Title: Tubulin--tyrosine ligase-like protein 9 (PF3D7_0514000) in Plasmodium falciparum [C0H4D8]

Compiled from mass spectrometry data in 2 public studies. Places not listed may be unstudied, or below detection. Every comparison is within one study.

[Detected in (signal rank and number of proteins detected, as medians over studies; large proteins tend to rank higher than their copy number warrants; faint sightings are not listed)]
• stage V gametocytes	rank 1100 of 2300 (1 study)
• cultured cells	rank 1800 of 4200 (1 study)

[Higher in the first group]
• DPL deletion vs wild type, day 6 — Plasmodium falciparum IGP2 gametocytes in cultured human red blood cells — 1.6× (n=4)

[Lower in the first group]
• GID1 knockout vs wild type — Plasmodium falciparum parasites in cultured human red blood cells, whole cell lysate — 1.6× (n=5)
• GID2 knockout vs wild type — Plasmodium falciparum parasites in cultured human red blood cells, whole cell lysate — 2.6× (n=5)